Nsmce1 Non-structural maintenance of chromosomes element 1 homolog in Rattus norvegicus

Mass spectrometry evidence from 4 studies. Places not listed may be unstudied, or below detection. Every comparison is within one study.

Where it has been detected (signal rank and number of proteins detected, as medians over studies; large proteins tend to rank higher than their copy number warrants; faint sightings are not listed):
R28 cells — no. 2100 of 4200 (1 study)
INS-1E cells — no. 3200 of 10000 (1 study)
testis — no. 3300 of 5600 (1 study)
heart primordium — no. 4600 of 7200 (1 study)

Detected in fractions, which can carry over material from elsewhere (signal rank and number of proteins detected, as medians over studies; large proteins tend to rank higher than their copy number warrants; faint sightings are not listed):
INS-1E cells, nucleus — no. 1300 of 9300 (1 study)
INS-1E cells, membranes — no. 2600 of 9300 (1 study)

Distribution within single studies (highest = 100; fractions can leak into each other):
fractions of INS-1E cells: nucleus 100, membranes 31, whole 23, cytoplasm 13

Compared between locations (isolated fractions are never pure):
Rattus norvegicus INS-1E cells; cytoplasm vs total lysate: 2.2x lower (n=3)
Rattus norvegicus INS-1E cells; nucleus vs total lysate: 4.3x higher (n=3)